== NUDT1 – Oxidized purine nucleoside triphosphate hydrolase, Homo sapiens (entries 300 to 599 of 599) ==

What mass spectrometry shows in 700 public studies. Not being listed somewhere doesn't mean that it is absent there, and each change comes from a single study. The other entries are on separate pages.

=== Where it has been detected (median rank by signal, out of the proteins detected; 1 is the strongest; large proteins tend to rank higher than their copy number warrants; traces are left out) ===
  HEL92.1.7 cells	#3100 of 5800 (1 study)
  DAOY cells	#3200 of 5900 (2 studies)
  keratinocytes	#2700 of 4200 (3 studies, 2100 to 2700)
  cultured cancer cells	#3800 of 8300 (1 study)
  293T cells	#3600 of 7600 (1 study)
  CD34+ hematopoietic stem/progenitor cells	#3400 of 7000 (1 study)
  urothelial tumor cells	#2500 of 3700 (1 study)
  tumor pericytes	#3100 of 5600 (1 study)
  CD34+ bone marrow cells	#2600 of 4100 (1 study)
  MM.1S cells	#3400 of 6800 (5 studies, 2200 to 5100)
  brain organoids (Homo sapiens with Oropouche virus)	#3000 of 5200 (1 study)
  A549 cells (Homo sapiens with Simian adenovirus Y25 with Severe acute respiratory syndrome coronavirus 2)	#3300 of 6400 (1 study)
  THP-1 macrophages	#3100 of 5500 (5 studies, 1900 to 4900)
  T24 cells	#3200 of 5700 (3 studies, 840 to 3300)
  TEX cells	#3500 of 6800 (1 study)
  iPSC-derived neurons	#3600 of 7500 (4 studies, 1900 to 5300)
  HEK293 Flp-In cells	#3900 of 8400 (1 study)
  H4 cells	#3000 of 5100 (1 study)
  Ishikawa cells	#3100 of 5400 (2 studies, 2200 to 4000)
  Capan-2 cells	#3000 of 4900 (1 study)
  lung tumor	#3500 of 6800 (2 studies, 2900 to 4200)
  macrophages	#2700 of 3900 (1 study)
  HSMM-C3 cells	#2800 of 4100 (1 study)
  cholangiocytes	#3700 of 7500 (1 study)
  LS174T cells	#3400 of 6000 (1 study)
  RPMI-8226 cells	#3400 of 6200 (2 studies, 3300 to 3500)
  colorectal cancer organoids	#3500 of 6400 (1 study)
  trophoblast stem cells	#2900 of 4400 (1 study)
  N/TERT keratinocytes	#3000 of 4700 (1 study)
  renal proximal tubular epithelial cells (Homo sapiens with BK polyomavirus)	#3800 of 7500 (1 study)
  RPTEC/TERT1 cells	#2800 of 4000 (1 study)
  MCF10A cells	#3800 of 7400 (3 studies, 3100 to 3900)
  HFFF-TERT fibroblasts (Homo sapiens with human cytomegalovirus)	#3400 of 5800 (1 study)
  OKF6/TERT1 cells	#2800 of 4100 (1 study)
  choroid plexus organoids	#3500 of 6300 (1 study)
  HK-2 cells (Homo sapiens with Severe acute respiratory syndrome coronavirus 2)	#2900 of 4300 (1 study)
  iPSC-derived dopaminergic neurons	#4100 of 8800 (1 study)
  enteroids	#3500 of 6300 (1 study)
  aortic smooth muscle cells	#3200 of 5300 (1 study)
  HFFF-TERT fibroblasts	#3700 of 6900 (2 studies, 3500 to 3900)
  Caco-2 cells (Homo sapiens with Severe acute respiratory syndrome coronavirus 2)	#3100 of 4900 (3 studies, 3000 to 3400)
  peripheral blood leukemia cells	#3300 of 5600 (3 studies, 3100 to 3800)
  THP-1 cells (Homo sapiens with Semliki Forest virus)	#3100 of 4900 (1 study)
  LM2 cells	#3800 of 7400 (1 study)
  SEM cells	#4000 of 8100 (1 study)
  UM-UC-3 cells	#3200 of 5200 (1 study)
  BT-549 cells	#3100 of 4800 (3 studies, 1700 to 3400)
  OECM-1 cells	#3700 of 6700 (1 study)
  TT cells	#4000 of 8100 (1 study)
  OVCAR-8 cells	#3600 of 6300 (2 studies, 3200 to 3900)
  skin organoid epidermis	#3800 of 7100 (1 study)
  iPSC-derived midbrain dopaminergic neurons	#3700 of 6800 (2 studies, 3300 to 4100)
  UT-7 cells	#3400 of 5900 (1 study)
  intestinal epithelial cell monolayers	#3300 of 5500 (1 study)
  fibroblasts	#3500 of 6000 (4 studies, 2700 to 4300)
  iPSC-derived retinal pigment epithelium	#3900 of 7600 (1 study)
  A375 cells	#3500 of 5900 (10 studies, middle half 2000 to 3500)
  sperm	#3700 of 6800 (2 studies, 3000 to 4400)
  tonsil	#3200 of 5000 (1 study)
  PSN1 cells	#4300 of 8900 (1 study)
  RPE-1 cells	#3100 of 4600 (1 study)
  iPSC-derived astrocytes	#3800 of 6900 (2 studies, 3300 to 4300)
  HFF-1 cells	#3700 of 6500 (2 studies, 2700 to 4700)
  iPSC-derived endothelial cells	#3700 of 6700 (1 study)
  SK-MEL-239 cells	#3100 of 4700 (1 study)
  bladder cancer cell lines	#3200 of 4900 (1 study)
  HUVEC	#4000 of 7500 (4 studies, 3600 to 5500)
  Huh7 xenograft tumor (Homo sapiens with Mus musculus)	#3100 of 4400 (1 study)
  synovial fibroblasts	#3600 of 6000 (1 study)
  cervical squamous cell carcinoma cells	#3700 of 6300 (1 study)
  OE33 cells	#3400 of 5500 (1 study)
  renal proximal tubular epithelial cells	#4000 of 7500 (1 study)
  pancreatic duct-like organoids	#3300 of 5200 (2 studies, 2400 to 4200)
  NCI-H660 cells	#4500 of 9500 (1 study)
  luminal progenitor cells	#3500 of 5800 (1 study)
  HepG2 cells	#4200 of 8000 (8 studies, middle half 3500 to 5000)
  cancer-associated fibroblasts	#3700 of 6400 (1 study)
  RCC4 cells	#3700 of 6300 (1 study)
  OCI-Ly1 cells	#4200 of 7900 (1 study)
  Huh7 cells (Homo sapiens with Severe acute respiratory syndrome coronavirus 2)	#3600 of 5900 (2 studies, 2900 to 4300)
  Panc 10.05 cells	#3500 of 5500 (1 study)
  H460 cells	#3800 of 6500 (1 study)
  umbilical vein endothelial cells	#3400 of 5200 (3 studies, 1600 to 3800)
  HFFF-TERT fibroblasts (Homo sapiens with Vaccinia virus)	#4000 of 6900 (2 studies, 3800 to 4100)
  LNCaP cells	#3800 of 6400 (4 studies, 2400 to 4100)
  Hep3B2.1-7 cells	#3900 of 6600 (1 study)
  foreskin fibroblasts	#4100 of 7200 (1 study)
  iPSC-derived neuronal cells	#4200 of 7600 (1 study)
  iPSC-derived microglia	#3900 of 6700 (2 studies, 3900 to 4000)
  glioblastoma cells	#4100 of 7200 (3 studies, 1800 to 4400)
  giant cell tumor of bone cells	#4000 of 7000 (1 study)
  medulloblastoma tumor	#4400 of 8300 (1 study)
  liver metastasis	#4100 of 7000 (1 study)
  Huh7 cells (Homo sapiens with MERS coronavirus)	#4000 of 6900 (1 study)
  mesenchymal stem cells	#4200 of 7500 (1 study)
  K029A cells	#3900 of 6300 (1 study)
  bone marrow mesenchymal stem cells	#3600 of 5500 (2 studies, 2700 to 4600)
  SNU-423 cells	#4000 of 6600 (1 study)
  fibroblasts (Homo sapiens with Murine respirovirus)	#4200 of 7300 (1 study)
  AMO-1 cells	#3600 of 5300 (1 study)
  embryoid bodies	#4200 of 7200 (1 study)
  Flp-In T-REx 293 cells	#4600 of 8300 (1 study)
  placenta barrier model	#4200 of 7000 (1 study)
  breast tumor	#4100 of 6700 (1 study)
  QBI-293 cells	#4200 of 7000 (1 study)
  PC-3 cells	#4400 of 7500 (4 studies, 3600 to 5500)
  KYSE-270 cells	#4600 of 8300 (1 study)
  LS1034 cells	#4500 of 7900 (1 study)
  jejunal enteroids	#4200 of 6700 (1 study)
  iPSC-derived neural cells	#4700 of 8300 (1 study)
  lung adenocarcinoma cells	#4400 of 7100 (2 studies, 3600 to 5100)
  peripheral blood AML blasts	#3800 of 5500 (1 study)
  osteoblasts	#4400 of 7100 (1 study)
  osteosarcoma cells	#4400 of 7100 (1 study)
  KM12C cells	#4300 of 6800 (1 study)
  MEG-01 cells	#4400 of 7300 (2 studies, 4200 to 4700)
  1BR3-hTERT cells	#4500 of 7400 (1 study)
  cardiac organoids	#4300 of 6600 (1 study)
  OV231 cells	#4500 of 7200 (1 study)
  gastric cancer cell lines	#4700 of 7500 (1 study)
  KBM-7 cells	#4700 of 7500 (1 study)
  induced neurons	#4700 of 7600 (3 studies, 1700 to 6200)
  NCI-H929 cells	#5000 of 8500 (1 study)
  aortic endothelial cells	#5200 of 8600 (1 study)
  colon organoids	#4600 of 6800 (1 study)
  brain endothelial cells	#5100 of 8500 (1 study)
  patient-derived tumoroids	#4600 of 6600 (1 study)
  RC-K8 cells	#5000 of 7800 (1 study)
  HaCaT cells (Homo sapiens with Human alphaherpesvirus 1)	#4600 of 6600 (1 study)
  GP2d cells	#4700 of 6700 (1 study)
  HFFF2 cells	#4700 of 6700 (1 study)
  lung	#5400 of 8800 (3 studies, 3200 to 5500)
  ovarian tumor	#5000 of 7300 (1 study)
  lung endothelial cells	#5400 of 8500 (1 study)
  Flp-In 293 cells	#5200 of 7700 (1 study)
  kidney endothelial cells	#5500 of 8500 (1 study)
  iPSC-derived astrocytes (Homo sapiens with JC polyomavirus)	#5200 of 7600 (1 study)
  SU.86.86 cells	#5400 of 7900 (1 study)
  LS180 cells	#6400 of 11000 (1 study)
  kidney tubular epithelial cells	#5900 of 9200 (1 study)
  lentoid bodies	#5800 of 8700 (1 study)
  liver endothelial cells	#5800 of 8400 (1 study)
  head and neck squamous cell carcinoma tumor	#6100 of 9200 (1 study)
  colorectal tumor	#6900 of 10000 (1 study)

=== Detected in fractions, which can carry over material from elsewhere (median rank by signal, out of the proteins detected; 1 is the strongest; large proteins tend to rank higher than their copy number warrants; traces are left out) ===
  SW480 cells, culture medium	#540 of 5100 (1 study)
  myotubes, culture medium	#380 of 2500 (1 study)
  THP-1 cells, culture medium	#380 of 2000 (1 study)
  MDA-MB-231 cells, cytosol	#770 of 4200 (1 study)
  BEAS-2B cells, cytoplasm	#870 of 3800 (1 study)
  IMR-90 cells, soluble fraction	#1300 of 7100 (1 study)
  Jurkat cells, extracellular vesicles	#1100 of 4600 (1 study)
  fibroblasts, cytosol (Homo sapiens with Murine respirovirus)	#1400 of 5900 (1 study)
  fibroblasts, cytosol	#1500 of 6100 (1 study)
  A549 cells, late endosomes (Homo sapiens with Influenza A virus)	#1700 of 7200 (1 study)
  HEK293F cells, cytoplasm	#1600 of 5700 (1 study)
  LS1034 cells, culture medium	#1600 of 5700 (1 study)

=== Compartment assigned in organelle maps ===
  cytosol	U2OS cells, Flp-In 293 cells, HEK293 cells, SGBS preadipocytes, THP-1 cells, A549 cells

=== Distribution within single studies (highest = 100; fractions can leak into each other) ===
  haematopoietic and lymphoid cancer cell lines 100, bone cancer cell lines 78, autonomic ganglia cancer cell lines 72, skin cancer cell lines 55, down to pleura cancer cell lines 23
  PLB-985 cells 100, OCI-AML2 cells 63, OCI-AML3 cells 45, OCI-AML5 cells 44, down to UT-7 cells 14
  G-361 cells 100, RPMI-7951 cells 83, SK-MEL-1 cells 80, SH-4 cells 49, down to A375 cells 34
  380 cells 100, COG-LL-332h cells 96, KARPAS-45 cells 96, PEER cells 96, down to SEM cells 41
  COR-L24 cells 100, TT cells 38, KYSE-270 cells 22, SU.86.86 cells 12
  Jurkat cells 100, SK-N-AS cells 88, CAL-33 cells 61, HEK293T cells 37
  U2OS cells 100, RPE1 cells 49, HEK293T cells 47, HCT116 cells 34
  HLE cells 100, PH5CH hepatocytes 79, HLF cells 77, HuH-1 cells 49, down to HepG2 cells 6
  Jurkat cells 100, NCI-H2030 cells 86, MCF7 cells 69, BLM cells 56, down to SK-MEL-147 cells 38
  Jurkat cells 100, U2OS cells 76, MCF7 cells 35, RKO cells 23, down to HepG2 cells 2
  HLE cells 100, PH5CH-LTm cells 81, PH5CH cells 79, HLF cells 76, down to HepG2 cells 6
  NLF cells 100, SH-SY5Y cells 65, NBL-S cells 46
  PANC-1 cells 100, PANC-1 and stellate cell co-culture 83
  fractions of neural stem cells: cytosol 100, whole 83, nucleus 23
  fractions of HEK293T cells: whole 100, microsomes 60, REEP5-positive ER membrane vesicles 42

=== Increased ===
  human 22Rv1 prostate cancer cells | PeS-9 (4 µM, 48 h) vs DMSO vehicle | 1.8-fold (n=3)
  human 22Rv1 prostate cancer cells vs human RWPE-1 benign prostate epithelial cells | 22Rv1 prostate cancer cells vs benign RWPE-1 cells, both in MEM | 2.4-fold (n=3)
  primary B cells isolated from human peripheral blood and cultured | EBV infection (2 days) vs uninfected | 1.7-fold (n=3)
  primary B cells isolated from human peripheral blood and cultured | EBV infection (4 days) vs uninfected | 3.9-fold (n=3)
  primary B cells isolated from human peripheral blood and cultured | EBV infection (7 days) vs uninfected | 4.2-fold (n=3)
  primary B cells isolated from human peripheral blood and cultured | EBV infection (14 days) vs uninfected | 3.5-fold (n=3)
  primary B cells isolated from human peripheral blood and cultured | EBV infection (28 days) vs uninfected | 3.3-fold (n=3)
  human BT-549 breast cancer cells vs human MCF-10A breast epithelial cells | BT-549 triple-negative breast cancer cells vs non-tumorigenic MCF-10A cells | 6.4-fold (n=9)
  human Calu-3 cells | SARS-CoV-2 infection (24 h) vs mock | 1.5-fold (n=3)
  laser-microdissected epithelial cells from human fallopian tube lesions and high-grade serous carcinoma | invasive carcinoma vs FOXJ1-negative epithelium | 1.8-fold (n=6)
  human HCT116 colorectal carcinoma cells | auranofin vs untreated control | 2.2-fold (n=3)
  crude chromatin fraction of human HEK293 cells | heat shock vs control | 10-fold (n=3)
  crude chromatin fraction of human HEK293 cells | heat shock followed by recovery vs control | 9.9-fold (n=3)
  human FreeStyle 293-F (HEK293) suspension cells | AAV5 triple transfection (72 h) vs mock transfection | 1.8-fold (n=3)
  immature hepatocytes (day 16 of differentiation) derived from human embryonic stem cells | HNF4A DNA-binding domain deletion vs wild type, at day 16 | 1.6-fold (n=4)
  human induced pluripotent stem cells 201B7 vs human dermal fibroblasts HDF1388 in culture | iPSC 201B7 vs parental dermal fibroblasts | 2-fold (n=3)
  small extracellular vesicles from the supernatant of human iPSC-derived astrocytes | JC polyomavirus infection (day 14) vs mock infection | 1.6-fold (n=4)
  small extracellular vesicles from the supernatant of human iPSC-derived astrocytes | JC polyomavirus infection (day 21) vs mock infection | 2.3-fold (n=4)
  small extracellular vesicles from the supernatant of human iPSC-derived astrocytes | JC polyomavirus infection (day 28) vs mock infection | 3.1-fold (n=4)
  human induced pluripotent stem cells differentiated into keratinocytes in culture | passage 0 vs day 17 of differentiation | 1.9-fold (n=5)
  kidney organoids differentiated from human induced pluripotent stem cells | day 34 vs day 22 of differentiation | 2.7-fold (n=3)
  early-stage non-small cell lung cancer tumours | squamous cell carcinoma vs adenocarcinoma | 1.4-fold (n=32)
  human MDA-MB-231 breast cancer cells vs human MCF-10A breast epithelial cells | MDA-MB-231 triple-negative breast cancer cells vs non-tumorigenic MCF-10A cells | 5-fold (n=9)
  primary human myotubes differentiated in culture from skeletal muscle myoblasts in serum-free medium | IGF1 supplementation vs none, day 3 of differentiation | 3.1-fold (n=4)
  primary human myotubes differentiated in culture from skeletal muscle myoblasts in serum-free medium | IGF1 supplementation vs none, day 5 of differentiation | 1.7-fold (n=4)
  primary human myotubes differentiated in culture from skeletal muscle myoblasts in serum-free medium | day 10 vs day 1 of differentiation, without IGF1 | 5.3-fold (n=4)
  primary human myotubes differentiated in culture from skeletal muscle myoblasts in serum-free medium | day 10 vs day 1 of differentiation, with IGF1 | 7.8-fold (n=4)
  laser-microdissected cells from formalin-fixed prostate tissue of a patient with signet ring cell carcinoma | signet ring carcinoma cells vs non-cancerous epithelial cells | quantified only in signet ring cells (n=3)
  human PSN1 pancreatic cancer cells | JNJ-64619178 plus indisulam (96 h) vs DMSO | 1.9-fold (n=8)
  human RD embryonal rhabdomyosarcoma cells | STAU1 knockdown vs control | 1.5-fold (n=3)
  human induced pluripotent stem cell-derived retinal pigment epithelium monolayers | 48 h after enzymatic dissociation vs undissociated monolayer | 1.7-fold (n=3)
  human RPE1 cells arrested in G1 with palbociclib | palbociclib alone (enlarged) vs palbociclib plus Torin1 for 6 days | 1.4-fold (n=3)
  human RPE1 cells arrested in G1 with palbociclib | enlarged cells vs contact-inhibited cells, both in palbociclib for 6 days | 1.3-fold (n=3)
  human U251 glioblastoma cells | 10 µM L41 (72 h) vs untreated | 2-fold (n=3)

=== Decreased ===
  human A549 lung adenocarcinoma cells | bleomycin (60 ug/mL, 72 h) vs DMSO control | 2.3-fold (n=5)
  human A549 lung adenocarcinoma cells | dexamethasone (1 µM, 48 h) vs untreated | 1.6-fold (n=4)
  human A549 lung carcinoma cells | 4 Gy ionizing radiation vs unirradiated, both PRDX6 knockdown | 1.7-fold (n=3)
  differentiated polarized monolayers of human ARPE-19 cells | LPS (24 h) vs untreated | 1.3-fold (n=3)
  human ASC/TERT1 adipose-derived mesenchymal stem cells carrying a control shRNA vector | osteogenic induction for 14 days vs growth medium (day 0), control shRNA cells | 1.8-fold (n=3)
  human CD4+ T cells infected in vitro with wild-type HIV-1 | tazemetostat vs DMSO, wild-type HIV-1 infection | 1.7-fold (n=6)
  human neural stem cells differentiated in culture for 14 days vs human neural stem cells in culture | 14 days of differentiation (PBS) vs undifferentiated | 1.7-fold (n=3)
  adipocytes differentiated in culture from stromal vascular fraction cells of human subcutaneous adipose tissue | rosiglitazone vs solvent control | 2-fold (n=7)
  human EW-22 Ewing sarcoma cells with doxycycline-inducible EWSR1-FLI1 shRNA | doxycycline-induced EWSR1-FLI1 knockdown vs untreated | 1.9-fold (n=3)
  human GSC456 glioblastoma stem cells | YRDC knockdown vs control knockdown, both in high threonine medium | 1.7-fold (n=4)
  human HEK293 cells | MRPS27 knockout vs wild type | quantified only in wild-type (n=4)
  human HEK293T cells | chronic heat stress 39 °C for 1 day vs 37 °C, wild type | 1.7-fold (n=3)
  human HEK293T cells | cPDS vs untreated | 1.5-fold (n=5)
  human induced pluripotent stem cells undergoing hepatogenic differentiation | day 12 of hepatogenic differentiation vs day 0 undifferentiated | 3.9-fold (n=4)
  human HFFF-TERT fibroblasts | MG132 (from 2 h after infection) vs no MG132, in vaccinia virus infection at 12 h | 1.3-fold (n=3)
  human HT29 colorectal cancer cells | PHD2 and GSTP1 double knockout vs control | 2-fold (n=3)
  human imBMEP-A immortalized bone marrow erythroid progenitor cells | day 7 vs day 0 of differentiation | 2.8-fold (n=8)
  NP-40-soluble fraction of human IMR90 lung fibroblasts | replicative senescent vs proliferative | 1.7-fold (n=4)
  total lysate of human IMR90 lung fibroblasts | replicative senescent vs proliferative | 1.5-fold (n=4)
  proliferative early-passage human IMR90 lung fibroblasts | Inflachromene (5 days) vs untreated | 2.1-fold (n=3)
  proliferative early-passage human IMR90 lung fibroblasts | serum starvation (0.01% FBS, 1 day) vs complete medium | 2.1-fold (n=3)
  induced hepatocytes differentiated from human iPSCs in culture vs human induced pluripotent stem cells | induced hepatocytes vs iPSCs, both control | 2.6-fold (n=5)
  human hiPSC-derived Ngn2-induced neurons vs human hiPSCs | Ngn2-induced neurons (18 days) vs hiPSCs | 6.5-fold (n=2)
  human iPSC-derived NGN2-induced glial-free excitatory neurons (igNeurons) differentiated from iPSCs | 9 days of differentiation vs undifferentiated iPSCs | 6.4-fold (n=3)
  human iPSC-derived NGN2-induced glial-free excitatory neurons (igNeurons) differentiated from iPSCs | day 40 neurons vs undifferentiated iPSCs | quantified only in iPSC day 0 (n=3)
  human iPSC-derived cells carrying doxycycline-inducible NGN2, cultured feeder-free | day 7 of neuronal induction vs undifferentiated iPSCs | 2.7-fold (n=3)
  human iPSC-derived cells carrying doxycycline-inducible NGN2, cultured feeder-free | day 14 of neuronal induction vs undifferentiated iPSCs | 2.5-fold (n=3)
  decellularized extracellular matrix deposited by iPSC-derived cardiac fibroblasts | pro-fibrotic conditions (no bFGF, higher seeding density) vs control (bFGF) | 7.3-fold (n=3)
  human iPSC-derived cardiomyocytes | day 60 vs day 5 of maturation, cTnC D65A mutant | 4-fold (n=3)
  human induced pluripotent stem cells differentiated into keratinocytes in culture | day 17 of differentiation vs day 0 | 2.1-fold (n=5)
  macrophages differentiated from human induced pluripotent stem cells | IL-4 (48 h) vs untreated | 1.6-fold (n=3)
  human KOLF2.1J iPSCs differentiated into neurons in culture | day 7 of neuronal differentiation vs undifferentiated iPSCs | 3-fold (n=5)
  human KOLF2.1J iPSCs differentiated into neurons in culture | day 10 of neuronal differentiation vs undifferentiated iPSCs | 3.1-fold (n=5)
  human KOLF2.1J iPSCs differentiated into neurons in culture | day 14 of neuronal differentiation vs undifferentiated iPSCs | 3.3-fold (n=5)
  human KOLF2.1J iPSCs differentiated into neurons in culture | day 21 of neuronal differentiation vs undifferentiated iPSCs | 4.4-fold (n=5)
  human KOLF2.1J iPSCs differentiated into neurons in culture | day 28 of neuronal differentiation vs undifferentiated iPSCs | 4.9-fold (n=5)
  human Ff-I01 iPSCs differentiated into hepatocyte-like cells in 2D culture | day 4 of differentiation vs day 0 iPSCs | 2.3-fold (n=2)
  human Ff-I01 iPSCs differentiated into hepatocyte-like cells in 2D culture | day 7 of differentiation vs day 0 iPSCs | 3.1-fold (n=3)
  human Ff-I01 iPSCs differentiated into hepatocyte-like cells in 2D culture | day 9 of differentiation vs day 0 iPSCs | 3.3-fold (n=3)
  human Ff-I01 iPSCs differentiated into hepatocyte-like cells in 2D culture | day 11 of differentiation vs day 0 iPSCs | 4.2-fold (n=3); this study has 3 more such comparisons
  human K029A melanoma cells | chronic BRAF-inhibitor resistant vs parental, both DMSO-treated | 1.6-fold (n=3)
  immortalized human KM155C25 skeletal muscle satellite cells | differentiation day 1 (24 h) vs proliferating myoblasts (day -1) | 1.4-fold (n=3)
  immortalized human KM155C25 skeletal muscle satellite cells | differentiation day 2 (48 h) vs proliferating myoblasts (day -1) | 1.7-fold (n=3)
  immortalized human KM155C25 skeletal muscle satellite cells | differentiation day 3 (72 h) vs proliferating myoblasts (day -1) | 1.9-fold (n=3)
  immortalized human KM155C25 skeletal muscle satellite cells | differentiation day 4 (96 h) vs proliferating myoblasts (day -1) | 1.8-fold (n=3)
  human LNCaP cells grown in charcoal-stripped serum medium | 10 nM R1881 vs ethanol vehicle | 4-fold (n=3)
  human LUHMES cells differentiated towards neurons in culture | day 15 of differentiation vs day 0, wild type | 1.6-fold (n=3)
  human MD55A3 melanoma cells | IFNγ (250 U/ml, 48 h) vs untreated | quantified only in Untreated (n=2)
  human MEG-01 megakaryoblastic cells | wild-type FLI1 overexpression vs empty vector | 1.5-fold (n=4)
  human MHH-ES-1 Ewing sarcoma cells with doxycycline-inducible EWSR1-FLI1 shRNA | doxycycline-induced EWSR1-FLI1 knockdown vs untreated | 2.7-fold (n=3)
  human OMM2.5 uveal melanoma cells expressing Cas9 with a doxycycline-inducible CDS2 sgRNA | doxycycline-induced CDS2 knockout vs DMSO vehicle | 1.6-fold (n=3)
  human PANC-1 pancreatic cancer cells | PRLX-93936 (500 nM, 10 h) vs DMSO | 1.8-fold (n=3)
  human pancreatic ductal adenocarcinoma cells | sotorasib (5 days) vs DMSO | 1.6-fold (n=3)
  pancreatic cells differentiated in vitro from human embryonic stem cell line HUES8 | day 59 duct-like organoids vs day 13 pancreatic progenitors | 1.3-fold (n=3)
  human PaTu-8902 pancreatic cancer cells | 500 nM brequinar (7 days) vs DMSO | 1.6-fold (n=3)
  human PaTu-8902 pancreatic cancer cells | 5 uM brequinar (7 days) vs DMSO | 1.5-fold (n=3)
  human PC3 prostate cancer cells vs human RWPE-1 benign prostate epithelial cells | PC3 prostate cancer cells vs benign RWPE-1 cells, both in MEM | 2.1-fold (n=3)
  human PC3 cells | compound T (48 h) vs DMSO | 2.2-fold (n=3)
  human PC-3 prostate cancer cells | β-boswellic acid (50 µM, 48 h) vs untreated | 1.7-fold (n=3)
  human ReNcell neural stem cells differentiated into neurons | day 8 vs day 0 of neuronal induction, 2D culture | 1.6-fold (n=2)
  human ReNcell neural stem cells differentiated into neurons | day 18 vs day 0 of neuronal induction, 2D culture | 1.6-fold (n=2)
  human ReNcell neural stem cells differentiated into neurons | day 3 vs day 0 of neuronal induction, 3D culture | 1.4-fold (n=2)
  human ReNcell neural stem cells differentiated into neurons | day 8 vs day 0 of neuronal induction, 3D culture | 1.5-fold (n=2)
  human ReNcell neural stem cells differentiated into neurons | day 18 vs day 0 of neuronal induction, 3D culture | 1.6-fold (n=2)
  human RPE1 cells arrested in G1 with palbociclib | palbociclib 6 days vs 2 days | 1.3-fold (n=3)
  human SH-SY5Y neuroblastoma cells | differentiation for 10 days vs undifferentiated, wild type | 2.2-fold (n=3)
  human SW620 colorectal adenocarcinoma cells vs human SW480 colorectal adenocarcinoma cells | SW620 vs SW480 cells | 1.6-fold (n=3)
  human THP-1 cells | Semliki Forest virus infection vs mock | 2.4-fold (n=4)
  culture supernatant of human THP-1 cells | TNF plus cycloheximide (24 h) vs before treatment | 2.5-fold (n=4)
  PMA-differentiated human THP-1 macrophages vs human THP-1 cells | PMA-differentiated M0 macrophages vs undifferentiated THP-1 monocytes | 2.9-fold (n=3)
  culture supernatant of human U937 cells | TNF plus Smac mimetic plus IDN-6556 (3 h) vs untreated | 2.7-fold (n=4)
  human UM-Chor1 chordoma cells expressing Cas9 | TBXT-inhibiting DARPin D4 vs control DARPin E3_5, both with non-targeting sgRNA | 1.5-fold (n=3)
  human WaGa Merkel cell carcinoma cells | TA shRNA knockdown vs no knockdown, both with doxycycline for 9 days | 2-fold (n=3)
  human WaGa Merkel cell carcinoma cells | TA shRNA knockdown vs wild type (10 days) | 1.8-fold (n=3)

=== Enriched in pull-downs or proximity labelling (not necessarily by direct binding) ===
  human cerebrospinal fluid peptides in the flow-through of mixed-mode anion exchange glycopeptide enrichment | nanoparticle set B enrichment vs no nanoparticles | quantified only in Nanoparticle B (n=2)
  streptavidin pull-downs of biotinylated proteins from human HEK293T cells transiently expressing APEX2 fusion proteins | GPER1-APEX2 with estradiol vs APEX2-NES control | 2.5-fold (n=3)

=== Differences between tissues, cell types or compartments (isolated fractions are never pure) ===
  Homo sapiens A549 cells | late vs early endosomes, infected without amphotericin B | 4.2-fold higher (n=3)
  Homo sapiens CD4+ T cells | nucleus vs cytosol, resting cells | 3.8-fold lower (n=3)
  Homo sapiens CD4+ T cells | membrane/organelle fraction vs cytosol, resting cells | 2.8-fold lower (n=3)
  Homo sapiens | cultured fibroblasts vs cultured keratinocytes | 4.1-fold higher (n=5)
  Homo sapiens | foreskin fibroblasts vs HS980 embryonic stem cells | 1.3-fold higher (n=3)
  Homo sapiens | immortalized HCMEC/D3 cells vs primary HBMVEC | 2.1-fold higher (n=3)
  Homo sapiens HEK293F cells | nuclear fraction vs cytoplasmic fraction | 7.1-fold lower (n=4)
  human HEK293T cells expressing cleavable epitope-tagged REEP5 | microsomes vs cell lysate | 1.7-fold lower (n=3)
  Homo sapiens | HepG2 cells vs PH5CH hepatocytes | 12-fold lower (n=3)
  Homo sapiens | HUVECs vs iPSCs | 4.7-fold lower (n=3)
  Homo sapiens | hiPS cells vs HEK293 cells, both carrying inducible KRAB-dCas9 | 2.6-fold higher (n=3)
  human neural stem cells | nucleus vs whole cell input | 3-fold lower (n=4)
  human neural stem cells | nucleus vs cytosol | 3.8-fold lower (n=4)
  Homo sapiens | hSYN1::dTomato+ neurons vs SOX2::EGFP+ progenitors at day 40 | 1.4-fold lower (n=3)
  Homo sapiens | hSYN1::dTomato+ neurons vs SOX2::EGFP+ progenitors at day 120 | 1.6-fold lower (n=3)
  Homo sapiens | PC3 vs 22RV1 cells, both vehicle controls in full medium | 7.2-fold lower (n=2)
  Homo sapiens | fibroblast-like synoviocytes vs mesenchymal stromal cells | 1.9-fold lower (n=5)

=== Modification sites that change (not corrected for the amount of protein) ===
  K132 acetylation (P36639): human HAP1 cells | HDAC3 knockout with catalytically inactive HDAC3 vs wild type | 1.4-fold lower (n=3)